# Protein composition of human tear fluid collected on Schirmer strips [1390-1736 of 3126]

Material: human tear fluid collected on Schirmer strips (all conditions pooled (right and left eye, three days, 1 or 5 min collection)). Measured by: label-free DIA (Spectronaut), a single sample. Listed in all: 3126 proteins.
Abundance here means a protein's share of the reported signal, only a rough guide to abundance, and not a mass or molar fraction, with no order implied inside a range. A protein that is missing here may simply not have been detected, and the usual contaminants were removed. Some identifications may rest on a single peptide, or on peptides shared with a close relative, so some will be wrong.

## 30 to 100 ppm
CAB39L, Calcium-binding protein 39-like [Q9H9S4]
DEFA1/DEFA3, Neutrophil defensin 1 [P59665]
RAB2A, Ras-related protein Rab-2A [P61019]
SEC13, Protein SEC13 homolog [P55735]

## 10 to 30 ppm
AAMDC, Mth938 domain-containing protein [Q9H7C9]
ABI1, Abl interactor 1 [Q8IZP0]
ACAA2, 3-ketoacyl-CoA thiolase, mitochondrial [P42765]
ACADVL, Very long-chain specific acyl-CoA dehydrogenase, mitochondrial [P49748]
ACOT11, Acyl-coenzyme A thioesterase 11 [Q8WXI4]
ACOT13, Acyl-coenzyme A thioesterase 13 [Q9NPJ3]
ADI1, Acireductone dioxygenase [Q9BV57]
AGL, Glycogen debranching enzyme [P35573]
AK2, Adenylate kinase 2, mitochondrial [P54819]
AKAP13, A-kinase anchor protein 13 [Q12802]
AKAP9, A-kinase anchor protein 9 [Q99996]
AKR1C3, Aldo-keto reductase family 1 member C3 [P42330]
ALCAM, CD166 antigen [Q13740]
ALDH4A1, Delta-1-pyrroline-5-carboxylate dehydrogenase, mitochondrial [P30038]
ALPL, Alkaline phosphatase, tissue-nonspecific isozyme [P05186]
ALYREF, THO complex subunit 4 [Q86V81]
AMDHD2, N-acetylglucosamine-6-phosphate deacetylase [Q9Y303]
AMPD3, AMP deaminase 3 [Q01432]
ANP32A, Acidic leucine-rich nuclear phosphoprotein 32 family member A [P39687]
ANXA6, Annexin A6 [P08133]
AP1G1, AP-1 complex subunit gamma-1 [O43747]
AP1M2, AP-1 complex subunit mu-2 [Q9Y6Q5]
APOB, Apolipoprotein B-100 [P04114]
APOF, Apolipoprotein F [Q13790]
APPL1, DCC-interacting protein 13-alpha [Q9UKG1]
ARFGAP2, ADP-ribosylation factor GTPase-activating protein 2 [Q8N6H7]
ARFGAP3, ADP-ribosylation factor GTPase-activating protein 3 [Q9NP61]
ARHGAP12, Rho GTPase-activating protein 12 [Q8IWW6]
ARHGEF10L, Rho guanine nucleotide exchange factor 10-like protein [Q9HCE6]
ARHGEF7, Rho guanine nucleotide exchange factor 7 [Q14155]
ARL2, ADP-ribosylation factor-like protein 2 [P36404]
ARMC1, Armadillo repeat-containing protein 1 [Q9NVT9]
ARRB1, Beta-arrestin-1 [P49407]
ATG7, Ubiquitin-like modifier-activating enzyme ATG7 [O95352]
ATP5PD, ATP synthase peripheral stalk subunit d, mitochondrial [O75947]
ATP6V1C1, V-type proton ATPase subunit C 1 [P21283]
ATXN3, Ataxin-3 [P54252]
B4GALT1, Beta-1,4-galactosyltransferase 1 [P15291]
BAG3, BAG family molecular chaperone regulator 3 [O95817]
BARGIN/SH3BP1, Bargin [Q6ZT62]
BCAR1, Breast cancer anti-estrogen resistance protein 1 [P56945]
BLMH, Bleomycin hydrolase [Q13867]
BPI, Bactericidal permeability-increasing protein [P17213]
BTF3, Transcription factor BTF3 [P20290]
BTF3L4, Transcription factor BTF3 homolog 4 [Q96K17]
C12orf57, Protein C10 [Q99622]
C1RL, Complement C1r subcomponent-like protein [Q9NZP8]
C6orf132, Uncharacterized protein C6orf132 [Q5T0Z8]
CAPRIN1, Caprin-1 [Q14444]
CARS1, Cysteine--tRNA ligase, cytoplasmic [P49589]
CC2D1B, Coiled-coil and C2 domain-containing protein 1B [Q5T0F9]
CCDC22, Coiled-coil domain-containing protein 22 [O60826]
CD14, Monocyte differentiation antigen CD14 [P08571]
CD55, Complement decay-accelerating factor [P08174]
CD5L, CD5 antigen-like [O43866]
CDC37L1, Hsp90 co-chaperone Cdc37-like 1 [Q7L3B6]
CDK5, Cyclin-dependent kinase 5 [Q00535]
CHI3L1, Chitinase-3-like protein 1 [P36222]
CHL1, Neural cell adhesion molecule L1-like protein [O00533]
CKMT1A, Creatine kinase U-type, mitochondrial [P12532]
CLTC, Clathrin heavy chain 1 [Q00610]
CMBL, Carboxymethylenebutenolidase homolog [Q96DG6]
COL6A1, Collagen alpha-1(VI) chain [P12109]
COMMD4, COMM domain-containing protein 4 [Q9H0A8]
COMMD6, COMM domain-containing protein 6 [Q7Z4G1]
COPB1, Coatomer subunit beta [P53618]
COPG1, Coatomer subunit gamma-1 [Q9Y678]
COPS5, COP9 signalosome complex subunit 5 [Q92905]
COPS6, COP9 signalosome complex subunit 6 [Q7L5N1]
COPZ1, Coatomer subunit zeta-1 [P61923]
CORO1C, Coronin-1C [Q9ULV4]
COX7C, Cytochrome c oxidase subunit 7C, mitochondrial [P15954]
CPD, Carboxypeptidase D [O75976]
CPNE1, Copine-1 [Q99829]
CPNE4, Copine-4 [Q96A23]
CRADD, Death domain-containing protein CRADD [P78560]
CRBN, Protein cereblon [Q96SW2]
CSDE1, Cold shock domain-containing protein E1 [O75534]
CSNK2A2, Casein kinase II subunit alpha' [P19784]
CUL1, Cullin-1 [Q13616]
CYB5R2, NADH-cytochrome b5 reductase 2 [Q6BCY4]
DDOST, Dolichyl-diphosphooligosaccharide--protein glycosyltransferase 48 kDa subunit [P39656]
DFFA, DNA fragmentation factor subunit alpha [O00273]
DIP2B, Disco-interacting protein 2 homolog B [Q9P265]
DLST, Dihydrolipoyllysine-residue succinyltransferase component of 2-oxoglutarate dehydrogenase complex, mitochondrial [P36957]
DNAJA4, DnaJ homolog subfamily A member 4 [Q8WW22]
DNAJB11, DnaJ homolog subfamily B member 11 [Q9UBS4]
DNM2, Dynamin-2 [P50570]
DPP9, Dipeptidyl peptidase 9 [Q86TI2]
DRG2, Developmentally-regulated GTP-binding protein 2 [P55039]
DSC2, Desmocollin-2 [Q02487]
DYNC1H1, Cytoplasmic dynein 1 heavy chain 1 [Q14204]
DYNC1LI1, Cytoplasmic dynein 1 light intermediate chain 1 [Q9Y6G9]
ECI1, Enoyl-CoA delta isomerase 1, mitochondrial [P42126]
ECPAS, Proteasome adapter and scaffold protein ECM29 [Q5VYK3]
EGF, Pro-epidermal growth factor [P01133]
EIF2B3, Translation initiation factor eIF2B subunit gamma [Q9NR50]
EIF2S3, Eukaryotic translation initiation factor 2 subunit 3 [P41091]
EIF3CL/EIF3C, Eukaryotic translation initiation factor 3 subunit C-like protein [B5ME19]
EIF4B, Eukaryotic translation initiation factor 4B [P23588]
EIF4G2, Eukaryotic translation initiation factor 4 gamma 2 [P78344]
EIF6, Eukaryotic translation initiation factor 6 [P56537]
ELP2, Elongator complex protein 2 [Q6IA86]
EML4, Echinoderm microtubule-associated protein-like 4 [Q9HC35]
ENOSF1, Mitochondrial enolase superfamily member 1 [Q7L5Y1]
EPHX2, Bifunctional epoxide hydrolase 2 [P34913]
EPS8, Epidermal growth factor receptor kinase substrate 8 [Q12929]
ERO1A, ERO1-like protein alpha [Q96HE7]
EXOC1, Exocyst complex component 1 [Q9NV70]
EXOC7, Exocyst complex component 7 [Q9UPT5]
F3, Tissue factor [P13726]
FAM98A, Protein FAM98A [Q8NCA5]
FASN, Fatty acid synthase [P49327]
FAU, Ubiquitin-like FUBI-ribosomal protein eS30 fusion protein [P62861]
FKBP3, Peptidyl-prolyl cis-trans isomerase FKBP3 [Q00688]
FLII, Protein flightless-1 homolog [Q13045]
FMOD, Fibromodulin [Q06828]
FN1, Fibronectin [P02751]
FN3KRP, Ketosamine-3-kinase [Q9HA64]
FSTL1, Follistatin-related protein 1 [Q12841]
FTH1, Ferritin heavy chain [P02794]
FUS, RNA-binding protein FUS [P35637]
GABARAP, Gamma-aminobutyric acid receptor-associated protein [O95166]
GALNT5, Polypeptide N-acetylgalactosaminyltransferase 5 [Q7Z7M9]
GBP2, Guanylate-binding protein 2 [P32456]
GIPC1, PDZ domain-containing protein GIPC1 [O14908]
GLTP, Glycolipid transfer protein [Q9NZD2]
GNE, Bifunctional UDP-N-acetylglucosamine 2-epimerase/N-acetylmannosamine kinase [Q9Y223]
GOLPH3L, Golgi phosphoprotein 3-like [Q9H4A5]
GON7, EKC/KEOPS complex subunit GON7 [Q9BXV9]
GORASP2, Golgi reassembly-stacking protein 2 [Q9H8Y8]
GOT2, Aspartate aminotransferase, mitochondrial [P00505]
GPCPD1, Glycerophosphocholine phosphodiesterase GPCPD1 [Q9NPB8]
GPS1, COP9 signalosome complex subunit 1 [Q13098]
GSDMD, Gasdermin-D [P57764]
GSTK1, Glutathione S-transferase kappa 1 [Q9Y2Q3]
GSTM1, Glutathione S-transferase Mu 1 [P09488]
GUK1, Guanylate kinase [Q16774]
H1-10, Histone H1.10 [Q92522]
H2AC21, Histone H2A type 2-B [Q8IUE6]
HADHA, Trifunctional enzyme subunit alpha, mitochondrial [P40939]
HCLS1, Hematopoietic lineage cell-specific protein [P14317]
HIBADH, 3-hydroxyisobutyrate dehydrogenase, mitochondrial [P31937]
HMGCS1, Hydroxymethylglutaryl-CoA synthase, cytoplasmic [Q01581]
HNRNPH1, Heterogeneous nuclear ribonucleoprotein H [P31943]
HOPX, Homeodomain-only protein [Q9BPY8]
HSD17B12, Very-long-chain 3-oxoacyl-CoA reductase [Q53GQ0]
HSPA13, Heat shock 70 kDa protein 13 [P48723]
HSPD1, 60 kDa heat shock protein, mitochondrial [P10809]
HYOU1, Hypoxia up-regulated protein 1 [Q9Y4L1]
IDI1, Isopentenyl-diphosphate Delta-isomerase 1 [Q13907]
IFIT5, Interferon-induced protein with tetratricopeptide repeats 5 [Q13325]
IGBP1, Immunoglobulin-binding protein 1 [P78318]
IGFBP3, Insulin-like growth factor-binding protein 3 [P17936]
IGHV1-24, Immunoglobulin heavy variable 1-24 [A0A0C4DH33]
IGHV2-26, Immunoglobulin heavy variable 2-26 [A0A0B4J1V2]
IGHV3-23, Immunoglobulin heavy variable 3-23 [P01764]
IGHV3-43, Immunoglobulin heavy variable 3-43 [A0A0B4J1X8]
IGLV3-10, Immunoglobulin lambda variable 3-10 [A0A075B6K4]
IGLV3-25, Immunoglobulin lambda variable 3-25 [P01717]
IGLV4-69, Immunoglobulin lambda variable 4-69 [A0A075B6H9]
IGLV7-46, Immunoglobulin lambda variable 7-46 [A0A075B6I9]
IK, Protein Red [Q13123]
IKBKG, NF-kappa-B essential modulator [Q9Y6K9]
ILVBL, 2-hydroxyacyl-CoA lyase 2 [A1L0T0]
IRF6, Interferon regulatory factor 6 [O14896]
IVNS1ABP, Influenza virus NS1A-binding protein [Q9Y6Y0]
JMJD7, Bifunctional peptidase and (3S)-lysyl hydroxylase JMJD7 [P0C870]
KARS1, Lysine--tRNA ligase [Q15046]
KIAA0513, Uncharacterized protein KIAA0513 [O60268]
KIF13B, Kinesin-like protein KIF13B [Q9NQT8]
KLC3, Kinesin light chain 3 [Q6P597]
KLK11, Kallikrein-11 [Q9UBX7]
KTN1, Kinectin [Q86UP2]
LARS1, Leucine--tRNA ligase, cytoplasmic [Q9P2J5]
LCMT1, Leucine carboxyl methyltransferase 1 [Q9UIC8]
LFNG, Beta-1,3-N-acetylglucosaminyltransferase lunatic fringe [Q8NES3]
LGALS8, Galectin-8 [O00214]
LGALSL, Galectin-related protein [Q3ZCW2]
LGMN, Legumain [Q99538]
LIN7C, Protein lin-7 homolog C [Q9NUP9]
LSM6, U6 snRNA-associated Sm-like protein LSm6 [P62312]
MAP1S, Microtubule-associated protein 1S [Q66K74]
MAP2K4, Dual specificity mitogen-activated protein kinase kinase 4 [P45985]
MAPK10, Mitogen-activated protein kinase 10 [P53779]
MAPK14, Mitogen-activated protein kinase 14 [Q16539]
MAPK8, Mitogen-activated protein kinase 8 [P45983]
MFN1, Mitofusin-1 [Q8IWA4]
MMP8, Neutrophil collagenase [P22894]
MMP9, Matrix metalloproteinase-9 [P14780]
MRPL16, Large ribosomal subunit protein uL16m [Q9NX20]
MYH1/MYH2, Myosin-1 [P12882]
MYO18A, Unconventional myosin-XVIIIa [Q92614]
MYO1D, Unconventional myosin-Id [O94832]
N4BP1, NEDD4-binding protein 1 [O75113]
NAA50, N-alpha-acetyltransferase 50 [Q9GZZ1]
NARS1, Asparagine--tRNA ligase, cytoplasmic [O43776]
NCF1, Neutrophil cytosol factor 1 [P14598]
NDUFB9, NADH dehydrogenase [ubiquinone] 1 beta subcomplex subunit 9 [Q9Y6M9]
NMT1, Glycylpeptide N-tetradecanoyltransferase 1 [P30419]
NOP56, Nucleolar protein 56 [O00567]
NRAS, GTPase NRas [P01111]
NUBP2, Cytosolic Fe-S cluster assembly factor NUBP2 [Q9Y5Y2]
NUDCD3, NudC domain-containing protein 3 [Q8IVD9]
NUDT9, ADP-ribose pyrophosphatase, mitochondrial [Q9BW91]
NUMA1, Nuclear mitotic apparatus protein 1 [Q14980]
OAF, Out at first protein homolog [Q86UD1]
OS9, Protein OS-9 [Q13438]
OVCA2, Esterase OVCA2 [Q8WZ82]
OXCT1, Succinyl-CoA:3-ketoacid coenzyme A transferase 1, mitochondrial [P55809]
PACS1, Phosphofurin acidic cluster sorting protein 1 [Q6VY07]
PAK1, Serine/threonine-protein kinase PAK 1 [Q13153]
PARP4, Protein mono-ADP-ribosyltransferase PARP4 [Q9UKK3]
PCDH1, Protocadherin-1 [Q08174]
PCNP, PEST proteolytic signal-containing nuclear protein [Q8WW12]
PDCD10, Programmed cell death protein 10 [Q9BUL8]
PDCD4, Programmed cell death protein 4 [Q53EL6]
PDE12, 2',5'-phosphodiesterase 12 [Q6L8Q7]
PEF1, Peflin [Q9UBV8]
PFAS, Phosphoribosylformylglycinamidine synthase [O15067]
PFKM, ATP-dependent 6-phosphofructokinase, muscle type [P08237]
PGGT1B, Geranylgeranyl transferase type-1 subunit beta [P53609]
PIN1, Peptidyl-prolyl cis-trans isomerase NIMA-interacting 1 [Q13526]
PLBD1, Phospholipase B-like 1 [Q6P4A8]
PLEKHA1, Pleckstrin homology domain-containing family A member 1 [Q9HB21]
POFUT1, GDP-fucose protein O-fucosyltransferase 1 [Q9H488]
POLR2H, DNA-directed RNA polymerases I, II, and III subunit RPABC3 [P52434]
POLR2L, DNA-directed RNA polymerases I, II, and III subunit RPABC5 [P62875]
PPCDC, Phosphopantothenoylcysteine decarboxylase [Q96CD2]
PPP2CB, Serine/threonine-protein phosphatase 2A catalytic subunit beta isoform [P62714]
PPP6C, Serine/threonine-protein phosphatase 6 catalytic subunit [O00743]
PPT1, Palmitoyl-protein thioesterase 1 [P50897]
PRDX4, Peroxiredoxin-4 [Q13162]
PRKCI, Protein kinase C iota type [P41743]
PRKDC, DNA-dependent protein kinase catalytic subunit [P78527]
PRMT1, Protein arginine N-methyltransferase 1 [Q99873]
PROM1, Prominin-1 [O43490]
PROZ, Vitamin K-dependent protein Z [P22891]
PRPSAP1, Phosphoribosyl pyrophosphate synthase-associated protein 1 [Q14558]
PRR27, Proline-rich protein 27 [Q6MZM9]
PRSS8, Prostasin [Q16651]
PRXL2B, Prostamide/prostaglandin F synthase [Q8TBF2]
PSMB5, Proteasome subunit beta type-5 [P28074]
PSMB6, Proteasome subunit beta type-6 [P28072]
PSMC4, 26S proteasome regulatory subunit 6B [P43686]
PSMD1, 26S proteasome non-ATPase regulatory subunit 1 [Q99460]
PSMD13, 26S proteasome non-ATPase regulatory subunit 13 [Q9UNM6]
PSMD3, 26S proteasome non-ATPase regulatory subunit 3 [O43242]
PSMD5, 26S proteasome non-ATPase regulatory subunit 5 [Q16401]
PTGDS, Prostaglandin-H2 D-isomerase [P41222]
PTK2, Focal adhesion kinase 1 [Q05397]
PTMS, Parathymosin [P20962]
PTPN11, Tyrosine-protein phosphatase non-receptor type 11 [Q06124]
PTPN13, Tyrosine-protein phosphatase non-receptor type 13 [Q12923]
PTPN23, Tyrosine-protein phosphatase non-receptor type 23 [Q9H3S7]
PTPRF, Receptor-type tyrosine-protein phosphatase F [P10586]
PUF60, Poly(U)-binding-splicing factor PUF60 [Q9UHX1]
PYM1, Partner of Y14 and mago [Q9BRP8]
Q6ZSR9, Uncharacterized protein FLJ45252
QARS1, Glutamine--tRNA ligase [P47897]
QSOX1, Sulfhydryl oxidase 1 [O00391]
RAB13, Ras-related protein Rab-13 [P51153]
RAB14, Ras-related protein Rab-14 [P61106]
RAB5C, Ras-related protein Rab-5C [P51148]
RABEP2, Rab GTPase-binding effector protein 2 [Q9H5N1]
RARRES1, Retinoic acid receptor responder protein 1 [P49788]
RBMX, RNA-binding motif protein, X chromosome [P38159]
REXO2, Oligoribonuclease, mitochondrial [Q9Y3B8]
RNASE4, Ribonuclease 4 [P34096]
RPL14, Large ribosomal subunit protein eL14 [P50914]
RPL34, Large ribosomal subunit protein eL34 [P49207]
RPL36A, Large ribosomal subunit protein eL42 [P83881]
RPN2, Dolichyl-diphosphooligosaccharide--protein glycosyltransferase subunit 2 [P04844]
RPRD1B, Regulation of nuclear pre-mRNA domain-containing protein 1B [Q9NQG5]
RPS17, Small ribosomal subunit protein eS17 [P08708]
RPS27L, Ribosomal protein eS27-like [Q71UM5]
RRAGC, Ras-related GTP-binding protein C [Q9HB90]
RTRAF, RNA transcription, translation and transport factor protein [Q9Y224]
SAMHD1, Deoxynucleoside triphosphate triphosphohydrolase SAMHD1 [Q9Y3Z3]
SCCPDH, Saccharopine dehydrogenase-like oxidoreductase [Q8NBX0]
SDSL, Serine dehydratase-like [Q96GA7]
SEC22B, Vesicle-trafficking protein SEC22b [O75396]
SEC23B, Protein transport protein Sec23B [Q15437]
SEC24C, Protein transport protein Sec24C [P53992]
SENP8, Sentrin-specific protease 8 [Q96LD8]
SERBP1, SERPINE1 mRNA-binding protein 1 [Q8NC51]
SERPINB10, Serpin B10 [P48595]
SERPINH1, Serpin H1 [P50454]
SETD7, Histone-lysine N-methyltransferase SETD7 [Q8WTS6]
SFPQ, Splicing factor, proline- and glutamine-rich [P23246]
SIAE, Sialate O-acetylesterase [Q9HAT2]
SKIC3, Superkiller complex protein 3 [Q6PGP7]
SLC12A2, Solute carrier family 12 member 2 [P55011]
SLC25A24, Mitochondrial adenyl nucleotide antiporter SLC25A24 [Q6NUK1]
SNAP29, Synaptosomal-associated protein 29 [O95721]
SNRPC, U1 small nuclear ribonucleoprotein C [P09234]
SNRPD1, Small nuclear ribonucleoprotein Sm D1 [P62314]
SNRPD2, Small nuclear ribonucleoprotein Sm D2 [P62316]
SNX18, Sorting nexin-18 [Q96RF0]
SON, Protein SON [P18583]
SPARCL1, SPARC-like protein 1 [Q14515]
SPCS3, Signal peptidase complex subunit 3 [P61009]
SQOR, Sulfide:quinone oxidoreductase, mitochondrial [Q9Y6N5]
SRC, Proto-oncogene tyrosine-protein kinase Src [P12931]
STAMBP, STAM-binding protein [O95630]
STK3, Serine/threonine-protein kinase 3 [Q13188]
STMN1, Stathmin [P16949]
STUB1, E3 ubiquitin-protein ligase CHIP [Q9UNE7]
SWAP70, Switch-associated protein 70 [Q9UH65]
SYNCRIP, Heterogeneous nuclear ribonucleoprotein Q [O60506]
SZRD1, SUZ RNA-binding domain-containing [Q7Z422]
TACSTD2, Tumor-associated calcium signal transducer 2 [P09758]
TAF15, TATA-binding protein-associated factor 2N [Q92804]
TARDBP, TAR DNA-binding protein 43 [Q13148]
TAX1BP1, Tax1-binding protein 1 [Q86VP1]
TIGAR, Fructose-2,6-bisphosphatase TIGAR [Q9NQ88]
TJP3, Tight junction protein ZO-3 [O95049]
TMED10, Transmembrane emp24 domain-containing protein 10 [P49755]
TOM1L2, TOM1-like protein 2 [Q6ZVM7]
TOP2B, DNA topoisomerase 2-beta [Q02880]
TPP2, Tripeptidyl-peptidase 2 [P29144]
TSC22D3, TSC22 domain family protein 3 [Q99576]
TUBA8, Tubulin alpha-8 chain [Q9NY65]
TUBB2A, Tubulin beta-2A chain [Q13885]
TUFM, Elongation factor Tu, mitochondrial [P49411]
TXNDC12, Thioredoxin domain-containing protein 12 [O95881]
UBE2D3, Ubiquitin-conjugating enzyme E2 D3 [P61077]
UBE2G1, Ubiquitin-conjugating enzyme E2 G1 [P62253]
UBE2G2, Ubiquitin-conjugating enzyme E2 G2 [P60604]
UBE2Z, Ubiquitin-conjugating enzyme E2 Z [Q9H832]
UBFD1, Ubiquitin domain-containing protein UBFD1 [O14562]
UBLCP1, Ubiquitin-like domain-containing CTD phosphatase 1 [Q8WVY7]
ULK3, Serine/threonine-protein kinase ULK3 [Q6PHR2]
UNC45A, Protein unc-45 homolog A [Q9H3U1]
USP10, Ubiquitin carboxyl-terminal hydrolase 10 [Q14694]
VAPB, Vesicle-associated membrane protein-associated protein B/C [O95292]
VAV1, Proto-oncogene vav [P15498]
VPS25, Vacuolar protein-sorting-associated protein 25 [Q9BRG1]
VPS37B, Vacuolar protein sorting-associated protein 37B [Q9H9H4]
WASL, Actin nucleation-promoting factor WASL [O00401]
WIPF2, WAS/WASL-interacting protein family member 2 [Q8TF74]
XRCC5, X-ray repair cross-complementing protein 5 [P13010]
ZNF608, Zinc finger protein 608 [Q9ULD9]